# Ornithine transcarbamylase, mitochondrial (OTC) in Homo sapiens

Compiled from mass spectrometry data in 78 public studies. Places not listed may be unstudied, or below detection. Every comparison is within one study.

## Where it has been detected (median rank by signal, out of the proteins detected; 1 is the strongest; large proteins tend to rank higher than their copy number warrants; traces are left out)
- hepatocytes; #56 of 3500 (7 studies, 46 to 150)
- primary hepatocytes; #86 of 4900 (3 studies, 62 to 100)
- hepatocyte spheroids; #82 of 3200 (3 studies, 54 to 100)
- jejunum; #22 of 160 (1 study)
- liver; #120 of 4700 (21 studies, middle half 74 to 190)
- jejunal enterocytes; #140 of 6200 (1 study)
- liver spheroids; #150 of 3700 (2 studies, 100 to 200)
- jejunal mucosa; #220 of 6400 (1 study)
- small intestine epithelium; #140 of 890 (1 study)
- SW1463 cells; #500 of 8600 (1 study)
- liver microtissues; #200 of 1300 (1 study)
- ileum; #360 of 3500 (1 study)
- metastatic pancreatic ductal adenocarcinoma tumor; #580 of 7000 (1 study)
- duodenum; #270 of 1500 (1 study)
- ileal surface epithelium; #230 of 1100 (1 study)
- terminal ileum; #290 of 1500 (1 study)
- melanoma tumor; #530 of 2700 (1 study)
- temporal artery; #800 of 4200 (1 study)
- choroid plexus organoids; #1100 of 6300 (1 study)
- intestine; #660 of 2400 (2 studies, 580 to 740)
- liver metastasis; #1300 of 7000 (1 study)
- HepaRG cells; #860 of 2300 (2 studies, 710 to 1000)
- bile; #1200 of 2000 (2 studies)
- colon goblet cells; #2300 of 6800 (1 study)
- intestinal organoid monolayers (Homo sapiens with microbial community); #2300 of 6300 (1 study)
- thrombus; #1400 of 2300 (1 study)
- occipital artery; #1900 of 4200 (1 study)
- iPSC-derived microglia; #2200 of 5000 (2 studies, 1200 to 3200)
- bile duct; #2500 of 4600 (1 study)
- pelvis bone marrow; #2900 of 5500 (1 study)
- pancreatic islets; #2700 of 4700 (1 study)
- exocrine pancreas parenchyma; #3100 of 5900 (1 study)
- transplanted colon organoids; #2800 of 4700 (1 study)
- vertebra bone marrow; #3300 of 5400 (1 study)
- pancreatic stroma; #3300 of 5300 (1 study)
- colon; #3400 of 5600 (2 studies, 2700 to 4000)
- heart left ventricle; #3700 of 5500 (1 study)
- MIA PaCa-2 cells; #4600 of 8600 (1 study)
- myocardium; #3900 of 6000 (1 study)
- colorectal tumor; #5300 of 10000 (1 study)
- colon organoids; #5200 of 7500 (1 study)

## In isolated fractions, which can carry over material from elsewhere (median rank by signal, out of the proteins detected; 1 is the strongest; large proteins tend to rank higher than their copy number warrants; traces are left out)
- liver, low-speed pellet; #48 of 3600 (1 study)
- liver, RIPA-soluble fraction; #88 of 2200 (1 study)
- liver, mitochondria; #43 of 480 (1 study)
- spinal microtissues, culture medium; #68 of 830 (1 study)
- liver, microsomes; #180 of 3800 (1 study)
- liver, S9 fraction; #87 of 850 (1 study)
- MRC-5 cells, extracellular vesicles; #100 of 830 (1 study)
- primary hepatocytes, culture medium; #110 of 870 (1 study)
- liver, RIPA-insoluble fraction; #360 of 1600 (1 study)
- angular gyrus, sarkosyl-insoluble fraction; #1100 of 4000 (1 study)
- iPSC-derived astrocytes, extracellular vesicles; #1100 of 3600 (1 study)

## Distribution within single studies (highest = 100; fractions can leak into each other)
- hepatocytes 100, Kupffer cells 6, hepatic stellate cells 1

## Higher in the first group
- differentiated cells vs stem cells [differentiated epithelial cells of human colon organoids grown in vitro vs stem cells of human colon organoids grown in vitro]: 1.9-fold (n=3)
- day 4 vs day 0 of neuronal differentiation [H9 human embryonic stem cells differentiating into induced neurons by NGN2 induction]: 2.7-fold (n=2)
- day 6 vs day 0 of neuronal differentiation [H9 human embryonic stem cells differentiating into induced neurons by NGN2 induction]: 2.6-fold (n=2)
- day 8 vs day 0 of neuronal differentiation [H9 human embryonic stem cells differentiating into induced neurons by NGN2 induction]: 12-fold (n=2)
- day 10 vs day 0 of neuronal differentiation [H9 human embryonic stem cells differentiating into induced neurons by NGN2 induction]: 12-fold (n=2)
- day 12 vs day 0 of neuronal differentiation [H9 human embryonic stem cells differentiating into induced neurons by NGN2 induction]: 11-fold (n=2)
- day 14 of neuronal induction vs undifferentiated iPSCs [human iPSC-derived cells carrying doxycycline-inducible NGN2, cultured feeder-free]: quantified only in Day 14 neurons (n=3)
- day 7 of neuronal differentiation vs undifferentiated iPSCs [human KOLF2.1J iPSCs differentiated into neurons in culture]: 50-fold (n=5)
- day 10 of neuronal differentiation vs undifferentiated iPSCs [human KOLF2.1J iPSCs differentiated into neurons in culture]: 62-fold (n=5)
- day 14 of neuronal differentiation vs undifferentiated iPSCs [human KOLF2.1J iPSCs differentiated into neurons in culture]: 93-fold (n=5)
- day 21 of neuronal differentiation vs undifferentiated iPSCs [human KOLF2.1J iPSCs differentiated into neurons in culture]: 170-fold (n=5)
- day 28 of neuronal differentiation vs undifferentiated iPSCs [human KOLF2.1J iPSCs differentiated into neurons in culture]: 150-fold (n=5)
- basal-out suspension culture vs Matrigel culture, both in differentiation medium for 6 days [human jejunal enteroids derived from adult stem cells]: 56-fold (n=4)
- apical-out suspension culture vs Matrigel culture, both in differentiation medium for 6 days [human jejunal enteroids derived from adult stem cells]: 9.3-fold (n=4)
- hepatocellular carcinoma vs intrahepatic cholangiocarcinoma on normal liver [fresh-frozen tumour tissue from patients with liver or bile duct cancers]: 21-fold (n=6)
- day 8 vs day 0 of neuronal induction, 2D culture [human ReNcell neural stem cells differentiated into neurons]: 2.2-fold (n=2)
- day 18 vs day 0 of neuronal induction, 2D culture [human ReNcell neural stem cells differentiated into neurons]: 2.8-fold (n=2)
- day 8 vs day 0 of neuronal induction, 3D culture [human ReNcell neural stem cells differentiated into neurons]: 1.9-fold (n=2)
- day 18 vs day 0 of neuronal induction, 3D culture [human ReNcell neural stem cells differentiated into neurons]: 4.6-fold (n=2)

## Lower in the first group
- high-dose deoxynivalenol vs DMSO vehicle [differentiated human HepaRG hepatocyte-like cells]: quantified only in DMSO control (n=4)
- ulcer edge vs paired non-involved tissue [ileal biopsies from patients with Crohn's disease]: 1.6-fold (n=8)
- TNFα and IL-1β stimulation (14 days) vs unstimulated [small extracellular vesicles from the supernatant of human iPSC-derived astrocytes]: 2-fold (n=5)
- 1000 nM PTN vs untreated [human iPSC-derived microglia-like cells]: 1.7-fold (n=4)
- hepatocellular carcinoma tumor vs adjacent non-tumor tissue [liver tissue from patients with hepatocellular carcinoma]: 3.2-fold (n=124)
- hepatocellular carcinoma tumor vs matched adjacent non-tumor tissue [liver tissue of hepatocellular carcinoma patients]: 1.8-fold (n=8)
- lymphocyte-rich hepatocellular carcinoma vs adjacent normal tissue [formalin-fixed paraffin-embedded liver tissue from patients with hepatocellular carcinoma]: 2-fold (n=13)
- severe alcohol-related hepatitis vs healthy liver [RIPA-soluble protein fraction of human liver tissue]: 1.9-fold (n=11)

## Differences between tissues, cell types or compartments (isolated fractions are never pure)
- hepatic stellate cells vs hepatocytes [Homo sapiens]: 730-fold lower (n=3)
- ductal organoids vs exocrine tissue [Homo sapiens]: 3.5-fold lower (n=2)